Ugcg – Ceramide glucosyltransferase, Rattus norvegicus

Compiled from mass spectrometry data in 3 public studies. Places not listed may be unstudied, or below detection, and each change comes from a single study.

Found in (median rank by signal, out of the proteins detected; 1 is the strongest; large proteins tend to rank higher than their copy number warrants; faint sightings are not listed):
* frontal cortex | rank 4200 of 6700 (1 study)

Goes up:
* 6 h after oleic acid vs before treatment — lung tissue of rats — 1.6× (n=3)
* iE-DAP with CDX vs iE-DAP alone — rat alveolar macrophage NR8383 cells — 1.6× (n=4)